Chaetomium thermophilum TUG ubiquitin-like domain-containing protein (CTHT_0054180)

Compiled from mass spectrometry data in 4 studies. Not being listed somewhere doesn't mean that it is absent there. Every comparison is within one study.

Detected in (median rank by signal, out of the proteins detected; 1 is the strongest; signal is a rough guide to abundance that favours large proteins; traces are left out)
- mycelium: no. 960 of 3700 (1 study)
- cultured cells: no. 2000 of 5000 (1 study)

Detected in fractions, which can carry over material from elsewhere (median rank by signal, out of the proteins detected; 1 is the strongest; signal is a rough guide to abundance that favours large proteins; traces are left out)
- cultured cells, high-molecular-weight SEC fractions: no. 320 of 3000 (1 study)

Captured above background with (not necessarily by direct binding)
- SND3-TwinStrep/CCDC47-FLAG pull-down vs wild-type control pull-down [anti-FLAG pull-downs from Chaetomium thermophilum membranes]: quantified only in SND3/CCDC47 IP (n=4)